== Dynlrb2, Dynein light chain roadblock-type 2 in Mus musculus [Q9DAJ5] ==

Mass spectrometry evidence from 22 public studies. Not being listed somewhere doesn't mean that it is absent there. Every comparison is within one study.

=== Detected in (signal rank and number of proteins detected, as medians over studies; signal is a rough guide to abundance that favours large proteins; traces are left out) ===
- sperm  #870 of 4200 (3 studies, 720 to 1700)
- round spermatids  #1300 of 6100 (2 studies, 760 to 1900)
- astrocytes  #1800 of 6800 (2 studies, 1700 to 1900)
- brain endothelial cells  #2300 of 7200 (1 study)
- testis  #2200 of 5200 (7 studies, 1100 to 5600)
- lung  #3500 of 7100 (4 studies, 2600 to 4300)
- forebrain  #4300 of 7600 (1 study)
- embryonic fibroblasts  #4800 of 8800 (1 study)

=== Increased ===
- early pachytene vs zygotene spermatocytes, in sorted male germ cells from mouse testis: 1.6x (n=3)

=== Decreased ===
- human aromatase overexpression (AROM+) vs wild type, in testis of 11-month-old male mice: 2.6x (n=3)

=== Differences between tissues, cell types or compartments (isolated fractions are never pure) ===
- lung vs liver, ZT7, in Mus musculus nuclear extract: quantified only in Lung ZT7 (n=3)